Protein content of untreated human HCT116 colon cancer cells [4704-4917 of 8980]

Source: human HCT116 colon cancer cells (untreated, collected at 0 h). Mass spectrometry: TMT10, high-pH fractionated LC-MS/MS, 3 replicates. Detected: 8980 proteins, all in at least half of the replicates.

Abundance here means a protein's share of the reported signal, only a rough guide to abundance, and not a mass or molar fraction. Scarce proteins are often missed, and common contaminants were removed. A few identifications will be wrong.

| gene | accession | protein | amount (ppm) |
| --- | --- | --- | --- |
| TAX1BP3 | O14907 | Tax1-binding protein 3 | 24 |
| NSMAF | Q92636 | Protein FAN | 24 |
| POLR3G | O15318 | DNA-directed RNA polymerase III subunit RPC7 | 24 |
| RFX1 | P22670 | MHC class II regulatory factor RFX1 | 24 |
| F2RL1 | P55085 | Proteinase-activated receptor 2 | 24 |
| RDH14 | Q9HBH5 | Retinol dehydrogenase 14 | 24 |
| CSRP2 | Q16527 | Cysteine and glycine-rich protein 2 | 24 |
| TNS4 | Q8IZW8 | Tensin-4 | 24 |
| TSEN54 | Q7Z6J9 | tRNA-splicing endonuclease subunit Sen54 | 24 |
| ARL6IP4 | Q66PJ3 | ADP-ribosylation factor-like protein 6-interacting protein 4 | 24 |
| KCTD9 | Q7L273 | BTB/POZ domain-containing protein KCTD9 | 24 |
| HAUS8 | Q9BT25 | HAUS augmin-like complex subunit 8 | 24 |
| TRIM65 | Q6PJ69 | E3 ubiquitin-protein ligase TRIM65 | 24 |
| TADA3 | O75528 | Transcriptional adapter 3 | 24 |
| UEVLD | Q8IX04 | Ubiquitin-conjugating enzyme E2 variant 3 | 24 |
| NCS1 | P62166 | Neuronal calcium sensor 1 | 24 |
| LRRC8C | Q8TDW0 | Volume-regulated anion channel subunit LRRC8C | 24 |
| UIMC1 | Q96RL1 | BRCA1-A complex subunit RAP80 | 24 |
| DYNLRB1/DYNLRB2 | Q9NP97 | Dynein light chain roadblock-type 1 | 24 |
| FAM162A | Q96A26 | Protein FAM162A | 24 |
| TUBB4A | P04350 | Tubulin beta-4A chain | 24 |
| ZC3H6 | P61129 | Zinc finger CCCH domain-containing protein 6 | 24 |
| ECSIT | Q9BQ95 | Evolutionarily conserved signaling intermediate in Toll pathway, mitochondrial | 24 |
| SLC29A1 | Q99808 | Equilibrative nucleoside transporter 1 | 24 |
| GHDC | Q8N2G8 | GH3 domain-containing protein | 24 |
| MINDY3 | Q9H8M7 | Ubiquitin carboxyl-terminal hydrolase MINDY-3 | 24 |
| SYNJ2 | O15056 | Synaptojanin-2 | 24 |
| NR3C1 | P04150 | Glucocorticoid receptor | 24 |
| RMND5A | Q9H871 | E3 ubiquitin-protein transferase RMND5A | 24 |
| GTSE1 | Q9NYZ3 | G2 and S phase-expressed protein 1 | 24 |
| SNX30 | Q5VWJ9 | Sorting nexin-30 | 24 |
| SIRT6 | Q8N6T7 | NAD-dependent protein deacylase sirtuin-6 | 24 |
| RLF | Q13129 | Zinc finger protein Rlf | 24 |
| H7C417 | H7C417 | CRAL-TRIO domain-containing protein | 24 |
| XPNPEP3 | Q9NQH7 | Xaa-Pro aminopeptidase 3 | 24 |
| MRPL17 | Q9NRX2 | Large ribosomal subunit protein bL17m | 24 |
| MCRIP1 | C9JLW8 | Mapk-regulated corepressor-interacting protein 1 | 24 |
| L1CAM | P32004 | Neural cell adhesion molecule L1 | 24 |
| TANK | Q92844 | TRAF family member-associated NF-kappa-B activator | 24 |
| ABI1 | Q8IZP0 | Abl interactor 1 | 24 |
| BOLA3 | Q53S33 | BolA-like protein 3 | 24 |
| SPRYD7 | Q5W111 | SPRY domain-containing protein 7 | 24 |
| XIAP | P98170 | E3 ubiquitin-protein ligase XIAP | 24 |
| SGF29 | Q96ES7 | SAGA-associated factor 29 | 24 |
| H2AC25/H2AC7/H2AC4 | Q7L7L0 | Histone H2A type 3 | 24 |
| COQ5 | Q5HYK3 | 2-methoxy-6-polyprenyl-1,4-benzoquinol methylase, mitochondrial | 24 |
| GPS2 | Q13227 | G protein pathway suppressor 2 | 24 |
| LZTS2 | Q9BRK4 | Leucine zipper putative tumor suppressor 2 | 24 |
| TBC1D8B | Q0IIM8 | TBC1 domain family member 8B | 24 |
| NSMCE4A | Q9NXX6 | Non-structural maintenance of chromosomes element 4 homolog A | 24 |
| SELENOS | Q9BQE4 | Selenoprotein S | 24 |
| ATF1 | P18846 | Cyclic AMP-dependent transcription factor ATF-1 | 24 |
| NGRN | Q9NPE2 | Neugrin | 24 |
| ALDH6A1 | Q02252 | Methylmalonate-semialdehyde/malonate-semialdehyde dehydrogenase [acylating], mitochondrial | 23 |
| AKNA | Q7Z591 | Microtubule organization protein AKNA | 23 |
| RANBP10 | Q6VN20 | Ran-binding protein 10 | 23 |
| NKAP | Q8N5F7 | NF-kappa-B-activating protein | 23 |
| CWF19L2 | Q2TBE0 | CWF19-like protein 2 | 23 |
| TCEAL4 | Q96EI5 | Transcription elongation factor A protein-like 4 | 23 |
| SLC33A1 | O00400 | Acetyl-coenzyme A transporter 1 | 23 |
| ATP2B3 | Q16720 | Plasma membrane calcium-transporting ATPase 3 | 23 |
| MBD1 | Q9UIS9 | Methyl-CpG-binding domain protein 1 | 23 |
| DENND10/DENND10P1 | Q8TCE6 | DENN domain-containing protein 10 | 23 |
| ZNF644 | Q9H582 | Zinc finger protein 644 | 23 |
| YIPF3 | Q9GZM5 | Protein YIPF3 | 23 |
| LAMA3 | Q16787 | Laminin subunit alpha-3 | 23 |
| TUT4 | Q5TAX3 | Terminal uridylyltransferase 4 | 23 |
| WASH3P/WASH2P/WASHC1 | C4AMC7 | Putative WAS protein family homolog 3 | 23 |
| KAT8 | Q9H7Z6 | Histone acetyltransferase KAT8 | 23 |
| IRAK1 | P51617 | Interleukin-1 receptor-associated kinase 1 | 23 |
| RBL1 | P28749 | Retinoblastoma-like protein 1 | 23 |
| CDH2 | P19022 | Cadherin-2 | 23 |
| SYNE3 | Q6ZMZ3 | Nesprin-3 | 23 |
| C2orf49 | Q9BVC5 | Ashwin | 23 |
| DERL1 | Q9BUN8 | Derlin-1 | 23 |
| OSBPL6 | Q9BZF3 | Oxysterol-binding protein-related protein 6 | 23 |
| DCTPP1 | Q9H773 | dCTP pyrophosphatase 1 | 23 |
| HIBADH | P31937 | 3-hydroxyisobutyrate dehydrogenase, mitochondrial | 23 |
| AP4E1 | Q9UPM8 | AP-4 complex subunit epsilon-1 | 23 |
| NABP2 | Q9BQ15 | SOSS complex subunit B1 | 23 |
| ADAM15 | Q13444 | Disintegrin and metalloproteinase domain-containing protein 15 | 23 |
| USP40 | Q9NVE5 | Ubiquitin carboxyl-terminal hydrolase 40 | 23 |
| MTMR2 | Q13614 | Phosphatidylinositol-3,5-bisphosphate 3-phosphatase MTMR2 | 23 |
| SPART | Q8N0X7 | Spartin | 23 |
| AKAP10 | O43572 | A-kinase anchor protein 10, mitochondrial | 23 |
| SPIN1 | Q9Y657 | Spindlin-1 | 23 |
| SMIM20 | Q8N5G0 | Small integral membrane protein 20 | 23 |
| CKS2 | P33552 | Cyclin-dependent kinases regulatory subunit 2 | 23 |
| FAM210A | Q96ND0 | Protein FAM210A | 23 |
| IGSF8 | Q969P0 | Immunoglobulin superfamily member 8 | 23 |
| FKBP2 | P26885 | Peptidyl-prolyl cis-trans isomerase FKBP2 | 23 |
| LOXL3 | P58215 | Lysyl oxidase homolog 3 | 23 |
| RWDD4 | Q6NW29 | RWD domain-containing protein 4 | 23 |
| SNUPN | O95149 | Snurportin-1 | 23 |
| SAMD1 | Q6SPF0 | Sterile alpha motif domain-containing protein 1 | 23 |
| SUPT20H | Q8NEM7 | Transcription factor SPT20 homolog | 23 |
| HLCS | P50747 | Biotin--protein ligase | 23 |
| NCOA3 | Q9Y6Q9 | Nuclear receptor coactivator 3 | 23 |
| AREG | P15514 | Amphiregulin | 23 |
| LRP8 | Q14114 | Low-density lipoprotein receptor-related protein 8 | 23 |
| IPO13 | O94829 | Importin-13 | 23 |
| MACROD1 | Q9BQ69 | ADP-ribose glycohydrolase MACROD1 | 23 |
| CEBPZOS | A8MTT3 | Protein CEBPZOS | 23 |
| DCTN5 | Q9BTE1 | Dynactin subunit 5 | 23 |
| DPH7 | Q9BTV6 | Diphthine methyltransferase | 23 |
| ZNF143 | P52747 | Zinc finger protein 143 | 23 |
| PMF1 | Q6P1K2 | Polyamine-modulated factor 1 | 23 |
| SZRD1 | Q7Z422 | SUZ RNA-binding domain-containing | 23 |
| RBX1 | P62877 | E3 ubiquitin-protein ligase RBX1 | 23 |
| DUSP23 | Q9BVJ7 | Dual specificity protein phosphatase 23 | 23 |
| GOLT1B | Q9Y3E0 | Vesicle transport protein GOT1B | 23 |
| GSTCD | Q8NEC7 | Glutathione S-transferase C-terminal domain-containing protein | 23 |
| GSTT2B/GSTT2 | P0CG30 | Glutathione S-transferase theta-2B | 23 |
| C18orf21 | Q32NC0 | UPF0711 protein C18orf21 | 23 |
| NDUFB5 | O43674 | NADH dehydrogenase [ubiquinone] 1 beta subcomplex subunit 5, mitochondrial | 23 |
| LONP2 | Q86WA8 | Lon protease homolog 2, peroxisomal | 23 |
| ESRP2 | Q9H6T0 | Epithelial splicing regulatory protein 2 | 23 |
| ZNHIT2 | Q9UHR6 | Zinc finger HIT domain-containing protein 2 | 23 |
| DDAH2 | O95865 | Putative hydrolase DDAH2 | 23 |
| CPNE8 | Q86YQ8 | Copine-8 | 23 |
| AMOTL1 | Q8IY63 | Angiomotin-like protein 1 | 23 |
| SYF2 | O95926 | Pre-mRNA-splicing factor SYF2 | 23 |
| CCDC97 | Q96F63 | Coiled-coil domain-containing protein 97 | 23 |
| MIER1 | Q8N108 | Mesoderm induction early response protein 1 | 23 |
| SCLY | A0A0A0MQU4 | Selenocysteine lyase | 23 |
| MTARC1 | Q5VT66 | Mitochondrial amidoxime-reducing component 1 | 23 |
| PTCD2 | Q8WV60 | Pentatricopeptide repeat-containing protein 2, mitochondrial | 23 |
| LCOR | Q96JN0 | Ligand-dependent corepressor | 22 |
| CCP110 | O43303 | Centriolar coiled-coil protein of 110 kDa | 22 |
| DTX3L | Q8TDB6 | E3 ubiquitin-protein ligase DTX3L | 22 |
| MTF2 | Q9Y483 | Metal-response element-binding transcription factor 2 | 22 |
| ATP9B | O43861 | Probable phospholipid-transporting ATPase IIB | 22 |
| PRPF18 | Q99633 | Pre-mRNA-splicing factor 18 | 22 |
| SMAP2 | Q8WU79 | Stromal membrane-associated protein 2 | 22 |
| PDCD4 | Q53EL6 | Programmed cell death protein 4 | 22 |
| TUBB8 | Q3ZCM7 | Tubulin beta-8 chain | 22 |
| RSRC1 | Q96IZ7 | Serine/Arginine-related protein 53 | 22 |
| PLCD3 | Q8N3E9 | 1-phosphatidylinositol 4,5-bisphosphate phosphodiesterase delta-3 | 22 |
| TRAF6 | Q9Y4K3 | TNF receptor-associated factor 6 | 22 |
| KATNB1 | Q9BVA0 | Katanin p80 WD40 repeat-containing subunit B1 | 22 |
| GLT8D1 | Q68CQ7 | Glycosyltransferase 8 domain-containing protein 1 | 22 |
| TAF7 | Q15545 | Transcription initiation factor TFIID subunit 7 | 22 |
| CADM4 | Q8NFZ8 | Cell adhesion molecule 4 | 22 |
| RAPGEF2 | Q9Y4G8 | Rap guanine nucleotide exchange factor 2 | 22 |
| PTDSS2 | Q9BVG9 | Phosphatidylserine synthase 2 | 22 |
| RSRC2 | Q7L4I2 | Arginine/serine-rich coiled-coil protein 2 | 22 |
| CASP4 | P49662 | Caspase-4 | 22 |
| VMP1 | Q96GC9 | Vacuole membrane protein 1 | 22 |
| SLC44A1 | Q8WWI5 | Choline transporter-like protein 1 | 22 |
| SLC30A1 | Q9Y6M5 | Proton-coupled zinc antiporter SLC30A1 | 22 |
| NOS1AP | O75052 | Carboxyl-terminal PDZ ligand of neuronal nitric oxide synthase protein | 22 |
| AFTPH | Q6ULP2 | Aftiphilin | 22 |
| POGK | Q9P215 | Pogo transposable element with KRAB domain | 22 |
| PIKFYVE | Q9Y2I7 | 1-phosphatidylinositol 3-phosphate 5-kinase | 22 |
| NCOR1 | O75376 | Nuclear receptor corepressor 1 | 22 |
| BMP2K | Q9NSY1 | BMP-2-inducible protein kinase | 22 |
| NAA30 | Q147X3 | N-alpha-acetyltransferase 30 | 22 |
| GPATCH11 | Q8N954 | G patch domain-containing protein 11 | 22 |
| TIMMDC1 | Q9NPL8 | Complex I assembly factor TIMMDC1, mitochondrial | 22 |
| LAMA5 | O15230 | Laminin subunit alpha-5 | 22 |
| RYBP | Q8N488 | RING1 and YY1-binding protein | 22 |
| ZNF330 | Q9Y3S2 | Zinc finger protein 330 | 22 |
| FLRT3 | Q9NZU0 | Leucine-rich repeat transmembrane protein FLRT3 | 22 |
| RIMKLB | Q9ULI2 | Beta-citrylglutamate synthase B | 22 |
| TBC1D22A | Q8WUA7 | TBC1 domain family member 22A | 22 |
| DCUN1D4 | Q92564 | DCN1-like protein 4 | 22 |
| CDK8 | P49336 | Cyclin-dependent kinase 8 | 22 |
| MTCL1 | Q9Y4B5 | Microtubule cross-linking factor 1 | 22 |
| TIMM9 | Q9Y5J7 | Mitochondrial import inner membrane translocase subunit Tim9 | 22 |
| NEURL4 | Q96JN8 | Neuralized-like protein 4 | 22 |
| NDUFS4 | O43181 | NADH dehydrogenase [ubiquinone] iron-sulfur protein 4, mitochondrial | 22 |
| NUFIP1 | Q9UHK0 | FMR1-interacting protein NUFIP1 | 22 |
| RAD1 | O60671 | Cell cycle checkpoint protein RAD1 | 22 |
| SMG5 | Q9UPR3 | Nonsense-mediated mRNA decay factor SMG5 | 22 |
| SLC38A10 | Q9HBR0 | Solute carrier family 38 member 10 | 22 |
| RAB43 | Q86YS6 | Ras-related protein Rab-43 | 22 |
| SYNJ1 | O43426 | Synaptojanin-1 | 22 |
| IKBKB | O14920 | Inhibitor of nuclear factor kappa-B kinase subunit beta | 22 |
| RP9 | Q8TA86 | Retinitis pigmentosa 9 protein | 22 |
| RPAIN | Q86UA6 | RPA-interacting protein | 22 |
| FGD4 | Q96M96 | FYVE, RhoGEF and PH domain-containing protein 4 | 22 |
| LPCAT3 | Q6P1A2 | Lysophospholipid acyltransferase 5 | 22 |
| BLOC1S2 | Q6QNY1 | Biogenesis of lysosome-related organelles complex 1 subunit 2 | 22 |
| BCR | P11274 | Breakpoint cluster region protein | 22 |
| PLD3 | Q8IV08 | 5'-3' exonuclease PLD3 | 22 |
| ZFPL1 | O95159 | Zinc finger protein-like 1 | 22 |
| FBXL6 | Q8N531 | F-box/LRR-repeat protein 6 | 22 |
| RUNX1 | Q01196 | Runt-related transcription factor 1 | 22 |
| MGST3 | O14880 | Glutathione S-transferase 3, mitochondrial | 22 |
| UBAP1 | Q9NZ09 | Ubiquitin-associated protein 1 | 22 |
| BCL7A | Q4VC05 | B-cell CLL/lymphoma 7 protein family member A | 22 |
| NMT2 | O60551 | Glycylpeptide N-tetradecanoyltransferase 2 | 22 |
| TRIM2 | Q9C040 | Tripartite motif-containing protein 2 | 22 |
| DEPDC7 | Q96QD5 | DEP domain-containing protein 7 | 22 |
| AAGAB | Q6PD74 | Alpha- and gamma-adaptin-binding protein p34 | 22 |
| RIC8B | Q9NVN3 | Chaperone Ric-8B | 22 |
| NDUFAF3 | Q9BU61 | NADH dehydrogenase [ubiquinone] 1 alpha subcomplex assembly factor 3 | 22 |
| TMT1B | Q6UX53 | Thiol S-methyltransferase TMT1B | 22 |
| MRPL21 | Q7Z2W9 | Large ribosomal subunit protein bL21m | 22 |
| DAPK3 | O43293 | Death-associated protein kinase 3 | 22 |
| AIF1L | Q9BQI0 | Allograft inflammatory factor 1-like | 22 |
| NCOA2 | Q15596 | Nuclear receptor coactivator 2 | 22 |
| PANK2 | Q9BZ23 | Pantothenate kinase 2, mitochondrial | 22 |
| TRIM56 | Q9BRZ2 | E3 ubiquitin-protein ligase TRIM56 | 22 |
| CEP170B | Q9Y4F5 | Centrosomal protein of 170 kDa protein B | 22 |
| UQCC2 | Q9BRT2 | Ubiquinol-cytochrome c reductase complex assembly factor 2 | 22 |
| PDXP | Q96GD0 | Chronophin | 22 |
| DNAAF2 | Q9NVR5 | Protein kintoun | 22 |
| ACYP2 | P14621 | Acylphosphatase-2 | 22 |
| PHF14 | O94880 | PHD finger protein 14 | 22 |
| GINS4 | Q9BRT9 | DNA replication complex GINS protein SLD5 | 22 |
| ICE2 | Q659A1 | Little elongation complex subunit 2 | 22 |
| HMG20B | Q9P0W2 | SWI/SNF-related matrix-associated actin-dependent regulator of chromatin subfamily E member 1-related | 22 |
| STK11IP | Q8N1F8 | Serine/threonine-protein kinase 11-interacting protein | 22 |